Title: Large ribosomal subunit protein uL15 (rplO) in Francisella tularensis

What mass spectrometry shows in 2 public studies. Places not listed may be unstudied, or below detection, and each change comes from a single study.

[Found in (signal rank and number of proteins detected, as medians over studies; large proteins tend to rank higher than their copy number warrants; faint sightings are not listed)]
cultured cells	no. 120 of 1300 (1 study)

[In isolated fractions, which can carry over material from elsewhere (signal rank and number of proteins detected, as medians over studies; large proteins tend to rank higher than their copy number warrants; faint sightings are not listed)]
cultured cells, membranes	no. 45 of 1100 (1 study)

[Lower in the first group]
lpxD1 null mutant vs wild type, both at 18 °C [membrane-enriched fraction of Francisella tularensis subsp. novicida U112 cultures]: 1.7-fold (n=3)
lpxD1 null mutant vs wild type, both at 25 °C [membrane-enriched fraction of Francisella tularensis subsp. novicida U112 cultures]: 1.7-fold (n=3)